**Protein content of 6-day-old Arabidopsis thaliana gun1-102 mutant seedlings (1 to 259 of 2590)**

Whole seedlings of the Arabidopsis thaliana gun1-102 T-DNA insertion mutant were harvested 6 days after sowing on Murashige and Skoog agar with 2% sucrose, without any drug. GUN1 is a chloroplast pentatricopeptide-repeat protein needed for plastid-to-nucleus retrograde signalling, which represses nuclear photosynthesis genes when chloroplast development is disturbed. Under normal growth the mutant develops green seedlings much like wild type.

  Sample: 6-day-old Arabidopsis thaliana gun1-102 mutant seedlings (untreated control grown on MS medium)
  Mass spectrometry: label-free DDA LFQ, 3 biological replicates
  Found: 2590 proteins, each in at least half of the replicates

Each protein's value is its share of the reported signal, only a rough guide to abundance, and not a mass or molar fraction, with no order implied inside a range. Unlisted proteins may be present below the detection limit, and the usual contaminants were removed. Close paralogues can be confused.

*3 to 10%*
Gene,Protein
rbcL,Ribulose bisphosphate carboxylase large chain

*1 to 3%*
Symbol,Protein
A2/A4/A3/…,Elongation factor 1-alpha 2
RBCS-1A,"Ribulose bisphosphate carboxylase small subunit 1A, chloroplastic"
RBCS-3B/RBCS-2B,"Ribulose bisphosphate carboxylase small subunit 3B, chloroplastic"
RCA,"Ribulose bisphosphate carboxylase/oxygenase activase, chloroplastic"

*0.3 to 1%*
Gene name,Description
AAC1,"ADP,ATP carrier protein 1, mitochondrial"
At5g08690/At5g08670/At5g08680,"ATP synthase subunit beta-2, mitochondrial"
atpA,"ATP synthase subunit alpha, chloroplastic"
atpB,"ATP synthase subunit beta, chloroplastic"
AXX17_At1g16590,"Chlorophyll a-b binding protein, chloroplastic"
AXX17_At5g55200,HSP90.2
BCA1,"Beta carbonic anhydrase 1, chloroplastic"
BCA2,"Beta carbonic anhydrase 2, chloroplastic"
BGLU23,Beta-glucosidase 23
CLPC1,"Chaperone protein ClpC1, chloroplastic"
CPN20,"20 kDa chaperonin, chloroplastic"
CPN60A1,"Chaperonin 60 subunit alpha 1, chloroplastic"
CPN60B1,"Chaperonin 60 subunit beta 1, chloroplastic"
CTIMC,"Triosephosphate isomerase, cytosolic"
ENO2,Bifunctional enolase 2/transcriptional activator
FBA2,"Fructose-bisphosphate aldolase 2, chloroplastic"
FBA8,"Fructose-bisphosphate aldolase 8, cytosolic"
GAPB,"Glyceraldehyde-3-phosphate dehydrogenase GAPB, chloroplastic"
GAPC1,"Glyceraldehyde-3-phosphate dehydrogenase GAPC1, cytosolic"
GLN2,"Glutamine synthetase, chloroplastic/mitochondrial"
GLU1,"Ferredoxin-dependent glutamate synthase 1, chloroplastic/mitochondrial"
HSP70-1,Heat shock 70 kDa protein 1
HSP70-6,"Heat shock 70 kDa protein 6, chloroplastic"
LHB1B1,"Chlorophyll a-b binding protein, chloroplastic"
LHCB5,"Chlorophyll a-b binding protein CP26, chloroplastic"
LOS1,Elongation factor 2
MDH1,"Malate dehydrogenase 1, cytoplasmic"
MS1,5-methyltetrahydropteroyltriglutamate--homocysteine methyltransferase 1
PBP1,PYK10-binding protein 1
PGK1,"Phosphoglycerate kinase 1, chloroplastic"
psaA,Photosystem I P700 chlorophyll a apoprotein A1
psaD1/PSAD2,"Photosystem I reaction center subunit II-1, chloroplastic"
psbB,Photosystem II CP47 reaction center protein
psbC,Photosystem II CP43 reaction center protein
PSBO1,"Oxygen-evolving enhancer protein 1-1, chloroplastic"
PSBP1,"Oxygen-evolving enhancer protein 2-1, chloroplastic"
PSBQ1,"Oxygen-evolving enhancer protein 3-1, chloroplastic"
RPL12C/RPL12A,Large ribosomal subunit protein bL12cx
SAHH1,Adenosylhomocysteinase 1
TKL-1,"Transketolase-1, chloroplastic"
TUFA,"Elongation factor Tu, chloroplastic"
VHA-A,V-type proton ATPase catalytic subunit A

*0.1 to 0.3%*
Gene name,Protein
AAC2,"ADP,ATP carrier protein 2, mitochondrial"
AAE3,Oxalate--CoA ligase
ACO3,"Aconitate hydratase 3, mitochondrial"
ACT7,Actin-7
ADK1,Adenosine kinase 1
AHA1,"ATPase 1, plasma membrane-type"
ANN1,Annexin D1
APX1,"L-ascorbate peroxidase 1, cytosolic"
ARP1,Large ribosomal subunit protein uL3z
ASP2,"Aspartate aminotransferase, cytoplasmic isozyme 1"
ASP5,"Aspartate aminotransferase, chloroplastic"
At1g07660,Histone H4
At1g09310,T31J12.3 protein
At1g13930,Nodulin-related protein 2
At1g23190,"Probable phosphoglucomutase, cytoplasmic 1"
At1g30230,Elongation factor 1-delta 1
At1g32060,"Phosphoribulokinase, chloroplastic"
At1g53240,"Malate dehydrogenase 1, mitochondrial"
At1g57720,Probable elongation factor 1-gamma 2
At3g47520,"Malate dehydrogenase, chloroplastic"
At3g55800,"Sedoheptulose-1,7-bisphosphatase, chloroplastic"
At3g58610,"Ketol-acid reductoisomerase, chloroplastic"
At4g23670,AT4G23670 protein
ATPC1,"ATP synthase gamma chain 1, chloroplastic"
ATPD,"ATP synthase subunit delta, chloroplastic"
atpE,"ATP synthase epsilon chain, chloroplastic"
atpF,"ATP synthase subunit b, chloroplastic"
AVP1,Pyrophosphate-energized vacuolar membrane proton pump 1
AXX17_At2g07110,Bifunctional inhibitor/plant lipid transfer protein/seed storage helical domain-containing protein
BAS1,"2-Cys peroxiredoxin BAS1, chloroplastic"
BIP2,Heat shock 70 kDa protein BIP2
CAT2,Catalase-2
CAT3,Catalase-3
CDC48A,Cell division control protein 48 homolog A
CHC2,Clathrin heavy chain 2
CHLI1,"Magnesium-chelatase subunit ChlI-1, chloroplastic"
CHLP,"Geranylgeranyl diphosphate reductase, chloroplastic"
CICDH,Cytosolic isocitrate dehydrogenase [NADP]
CP29B,"RNA-binding protein CP29B, chloroplastic"
CP31A,"31 kDa ribonucleoprotein, chloroplastic"
CPEFG,"Elongation factor G, chloroplastic"
CPN60,"Chaperonin CPN60, mitochondrial"
CRA1,12S seed storage protein CRA1
CRC,12S seed storage protein CRC
CSP41B,"Chloroplast stem-loop binding protein of 41 kDa b, chloroplastic"
CYP18-4,Peptidyl-prolyl cis-trans isomerase CYP18-4
CYP20-3,"Peptidyl-prolyl cis-trans isomerase CYP20-3, chloroplastic"
FBA1,"Fructose-bisphosphate aldolase 1, chloroplastic"
FSD1,"Superoxide dismutase [Fe] 1, chloroplastic"
FTSH2,"ATP-dependent zinc metalloprotease FTSH 2, chloroplastic"
FTSH5,"ATP-dependent zinc metalloprotease FTSH 5, chloroplastic"
GAPA1,"Glyceraldehyde-3-phosphate dehydrogenase GAPA1, chloroplastic"
GDCST,"Aminomethyltransferase, mitochondrial"
GGAT1,Glutamate--glyoxylate aminotransferase 1
GLDP1,"Glycine dehydrogenase (decarboxylating) 1, mitochondrial"
GLL23,Inactive GDSL esterase/lipase-like protein 23
GLO1,Glycolate oxidase 1
GLO2,Glycolate oxidase 2
GLT1,"Glutamate synthase 1 [NADH], chloroplastic"
GRF10,14-3-3-like protein GF14 epsilon
GRF2,14-3-3-like protein GF14 omega
GSA2,"Glutamate-1-semialdehyde 2,1-aminomutase 2, chloroplastic"
GSTF10,Glutathione S-transferase F10
HEMC,"Porphobilinogen deaminase, chloroplastic"
HPR,"Glycerate dehydrogenase HPR, peroxisomal"
HSP90-5,"Heat shock protein 90-5, chloroplastic"
JAL11,Jacalin-related lectin 11
JAL34,Jacalin-related lectin 34
LFNR1,"Ferredoxin--NADP reductase, leaf isozyme 1, chloroplastic"
LFNR2,"Ferredoxin--NADP reductase, leaf isozyme 2, chloroplastic"
LHB1B2,"Chlorophyll a-b binding protein, chloroplastic"
LHCA1,"Chlorophyll a-b binding protein 6, chloroplastic"
LHCA3,"Photosystem I chlorophyll a/b-binding protein 3-1, chloroplastic"
LHCA4,"Chlorophyll a-b binding protein 4, chloroplastic"
LHCB2.1/LHCB2.2/LHCB2.4,"Chlorophyll a-b binding protein 2.1, chloroplastic"
LHCB4.1,"Chlorophyll a-b binding protein CP29.1, chloroplastic"
LHCB4.2,"Chlorophyll a-b binding protein CP29.2, chloroplastic"
LPD1,"Dihydrolipoyl dehydrogenase 1, mitochondrial"
LTP1,Non-specific lipid-transfer protein 1
MDAR1,"Monodehydroascorbate reductase 1, peroxisomal"
MDAR5,"Monodehydroascorbate reductase, chloroplastic/mitochondrial"
METK4,S-adenosylmethionine synthase 4
MPPalpha1,"Probable mitochondrial-processing peptidase subunit alpha-1, mitochondrial"
MPT3,"Mitochondrial phosphate carrier protein 3, mitochondrial"
MTHFR1,Methylenetetrahydrofolate reductase (NADH) 1
NAI2,TSA1-like protein
NDK1,Nucleoside diphosphate kinase 1
NIR1,"Ferredoxin--nitrite reductase, chloroplastic"
NSP1,Thiohydroximate-O-sulfate sulfur/sulfate-lyase (nitrile-forming) NSP1
PCAP1,Plasma membrane-associated cation-binding protein 1
PDE334,AT4g32260/F10M6_100
PDIL1-1,Protein disulfide isomerase-like 1-1
PED1,"3-ketoacyl-CoA thiolase 2, peroxisomal"
PER32,Peroxidase 32
petA,Cytochrome f
PETs,"Polyprotein of EF-Ts, chloroplastic"
PGD3,"6-phosphogluconate dehydrogenase, decarboxylating 3, chloroplastic"
PGK3,"Phosphoglycerate kinase 3, cytosolic"
PIP1-2,Aquaporin PIP1-2
PORB,"Protochlorophyllide reductase B, chloroplastic"
PPC2,Phosphoenolpyruvate carboxylase 2
PREP1,"Presequence protease 1, chloroplastic/mitochondrial"
PRXIIE,"Peroxiredoxin-2E, chloroplastic"
psaB,Photosystem I P700 chlorophyll a apoprotein A2
psaC,Photosystem I iron-sulfur center
PSAE1,"Photosystem I reaction center subunit IV A, chloroplastic"
PSAF,"Photosystem I reaction center subunit III, chloroplastic"
PSAL,"Photosystem I reaction center subunit XI, chloroplastic"
PSAN,"Photosystem I reaction center subunit N, chloroplastic"
psbA,Photosystem II protein D1
psbE,Cytochrome b559 subunit alpha
PSBO2,"Oxygen-evolving enhancer protein 1-2, chloroplastic"
PSBQ2,"Oxygen-evolving enhancer protein 3-2, chloroplastic"
PSBS,"Photosystem II 22 kDa protein, chloroplastic"
PTAC16,"Protein PLASTID TRANSCRIPTIONALLY ACTIVE 16, chloroplastic"
RACK1A,Small ribosomal subunit protein RACK1z
RAN1/RAN3/RAN2,GTP-binding nuclear protein Ran-1
RGP1,UDP-arabinopyranose mutase 1
RPL11A/RPL11B,Large ribosomal subunit protein uL5z
RPL12B,Large ribosomal subunit protein uL11y
RPL13B,Large ribosomal subunit protein eL13z
RPL15A/RPL15B,Large ribosomal subunit protein eL15z
RPL18C,Large ribosomal subunit protein eL18x
RPL22C,Large ribosomal subunit protein eL22y
RPL23A,Large ribosomal subunit protein uL14x/uL14z/uL14y
RPL23AB/RPL23AA,Large ribosomal subunit protein uL23y
RPL28A,Large ribosomal subunit protein eL28z
RPL4A,Large ribosomal subunit protein uL4z
RPL5A,Large ribosomal subunit protein uL18z
RPL6C/RPL6B,Large ribosomal subunit protein eL6x
RPL7AA,Large ribosomal subunit protein eL8z
RPL7B,Large ribosomal subunit protein uL30y
RPL8C,Large ribosomal subunit protein uL2x
RPL9B,Large ribosomal subunit protein uL6z/uL6y
RPP0B/RPP0A,Large ribosomal subunit protein uL10y
RPS1,Small ribosomal subunit protein bS1c
RPS11A,Small ribosomal subunit protein uS17z
RPS12A,Small ribosomal subunit protein eS12z
RPS14B,Small ribosomal subunit protein uS11y
RPS16C,Small ribosomal subunit protein uS9x
RPS18A,Small ribosomal subunit protein uS13z/uS13y/uS13x
RPS20A,Small ribosomal subunit protein uS10z/uS10x
RPS27AC/RPS27AB/RPS27AA,Ubiquitin-ribosomal protein eS31x fusion protein
RPS2C,Small ribosomal subunit protein uS5x
rps3,Small ribosomal subunit protein uS3c
RPS3AB,Small ribosomal subunit protein eS1y
RPS3C,Small ribosomal subunit protein uS3x
RPS4A/RPS4B,Small ribosomal subunit protein eS4z
RPS5A,Small ribosomal subunit protein uS7z
RPS6B,Small ribosomal subunit protein eS6y
RPS8A,Small ribosomal subunit protein eS8z
RPS9B,Small ribosomal subunit protein uS4z
RPSaA,Small ribosomal subunit protein uS2z
SHD,Endoplasmin homolog
SHM1,"Serine hydroxymethyltransferase 1, mitochondrial"
SHM4,Serine hydroxymethyltransferase 4
SIR,"Assimilatory sulfite reductase (ferredoxin), chloroplastic"
TCTP1,Translationally-controlled tumor protein 1
TIC110,"Protein TIC110, chloroplastic"
TIF4A-2,Eukaryotic initiation factor 4A-2
TIG,"Trigger factor-like protein TIG, Chloroplastic"
TIM,"Triosephosphate isomerase, chloroplastic"
TRX3,Thioredoxin H3
TSN2,Ribonuclease TUDOR 2
TUBA6,Tubulin alpha-6 chain
TUBB3/TUBB2,Tubulin beta-3 chain
UGP2,UTP--glucose-1-phosphate uridylyltransferase 2
VHA-B1/VHA-B3,V-type proton ATPase subunit B1
VHA-E1,V-type proton ATPase subunit E1

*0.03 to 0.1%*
Gene name,Protein name
ACT2/ACT8,Actin-2
AGT1,Serine--glyoxylate aminotransferase
ARF2-A,ADP-ribosylation factor 2-A
ASP1,"Aspartate aminotransferase, mitochondrial"
At1g07790,Histone H2B.1
At1g29880,"Glycine--tRNA ligase, mitochondrial 1"
At1g56190,"Phosphoglycerate kinase 2, chloroplastic"
At2g20420,"Succinate--CoA ligase [ADP-forming] subunit beta, mitochondrial"
At2g37660,"Uncharacterized protein At2g37660, chloroplastic"
At3g52300,"ATP synthase subunit d, mitochondrial"
At5g19510,Elongation factor 1-beta 2
CFBP1,"Fructose-1,6-bisphosphatase 1, chloroplastic"
DTC,Mitochondrial dicarboxylate/tricarboxylate transporter DTC
FBA6,"Fructose-bisphosphate aldolase 6, cytosolic"
GRF1,14-3-3-like protein GF14 chi
GSTF2/GSTF3,Glutathione S-transferase F2
GSTF9,Glutathione S-transferase F9
GSTU19,Glutathione S-transferase U19
LAP1,Leucine aminopeptidase 1
METK3,S-adenosylmethionine synthase 3
MFP2,Peroxisomal fatty acid beta-oxidation multifunctional protein MFP2
NIT1,Nitrilase 1
OASA1,Cysteine synthase 1
OASB,"Cysteine synthase, chloroplastic/chromoplastic"
PDX11,Pyridoxal 5'-phosphate synthase subunit PDX1.1
PGDH1,"D-3-phosphoglycerate dehydrogenase 1, chloroplastic"
PGM1,"2,3-bisphosphoglycerate-independent phosphoglycerate mutase 1"
PIP2-1,Aquaporin PIP2-1
PME3,Pectinesterase/pectinesterase inhibitor 3
RPL10A,Large ribosomal subunit protein uL16z
RPL10AA,Large ribosomal subunit protein uL1z
RPL14B,Large ribosomal subunit protein eL14y
RPL17B,Large ribosomal subunit protein uL22y
RPL26A,Large ribosomal subunit protein uL24z
RPL35A,Large ribosomal subunit protein uL29z
RPL3A,Large ribosomal subunit protein uL3c
RPL5,Large ribosomal subunit protein uL5c
RPS10C,Small ribosomal subunit protein eS10x
RPS13B,Small ribosomal subunit protein uS15y
RPS15AA,Small ribosomal subunit protein uS8z/uS8w
RPS26B,Small ribosomal subunit protein eS26z
RPS5B,Small ribosomal subunit protein uS7y
VDAC1,Mitochondrial outer membrane protein porin 1

Carbon fixation and photosynthesis proteins dominate: Rubisco subunits, Rubisco activase, chloroplast ATP synthase, the oxygen-evolving complex protein PsbO1 and plastid chaperonins. Cytosolic housekeeping proteins such as elongation factor 1-alpha, GAPC1 and HSP70 are also among the most abundant. PYK10-binding protein 1, a partner of the ER-body beta-glucosidase, is prominent too.